**Sus scrofa Kinesin light chain (KLC4) [F1RRN1]**

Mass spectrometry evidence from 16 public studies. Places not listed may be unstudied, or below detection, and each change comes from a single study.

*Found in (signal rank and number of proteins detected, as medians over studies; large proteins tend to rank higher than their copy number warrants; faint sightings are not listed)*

- stomach fundus | rank 430 of 2400 (1 study)
- ileum | rank 650 of 3300 (1 study)
- endometrium | rank 870 of 5100 (1 study)
- duodenum | rank 720 of 3500 (1 study)
- stomach pylorus | rank 810 of 3000 (1 study)
- jejunum | rank 890 of 3500 (1 study)
- caudate nucleus | rank 1200 of 5100 (1 study)
- cerebral cortex | rank 1400 of 4600 (1 study)
- pancreatic ductal organoids | rank 1900 of 8300 (1 study)
- distal colon | rank 1200 of 3200 (1 study)
- granulosa cells | rank 1400 of 3700 (2 studies, 950 to 1800)
- kidney | rank 1400 of 3300 (1 study)
- right ventricle | rank 2000 of 5000 (1 study)
- proximal colon | rank 1700 of 3500 (1 study)
- left atrium | rank 2100 of 5200 (1 study)
- left ventricle | rank 2100 of 5000 (1 study)
- right atrium | rank 2200 of 5200 (1 study)
- anterior pituitary cells | rank 2700 of 6400 (1 study)
- lung | rank 2300 of 4600 (1 study)
- pancreas | rank 2800 of 6500 (2 studies, 2500 to 3100)
- pituitary gland | rank 2800 of 6400 (1 study)
- cecum | rank 2200 of 3500 (1 study)
- longissimus dorsi muscle | rank 2800 of 5100 (1 study)
- lung | rank 3200 of 6100 (1 study)
- liver | rank 3500 of 5600 (1 study)